# BP1806 – MGS-like domain-containing protein, Bordetella pertussis

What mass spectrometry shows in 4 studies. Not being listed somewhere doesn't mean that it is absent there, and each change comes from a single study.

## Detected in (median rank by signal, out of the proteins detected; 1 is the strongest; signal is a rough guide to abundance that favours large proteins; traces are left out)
cultured cells [rank 670 of 1500 (4 studies, 630 to 1000)]

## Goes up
Bordetella pertussis Tohama I cultured in Steiner-Scholte medium; iron-depleted vs iron-replete medium, hfq mutant: 3.1× (n=4)

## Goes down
Bordetella pertussis Tohama I cultured in Steiner-Scholte medium; hfq deletion vs wild type, both in iron-replete medium: 3.4× (n=4)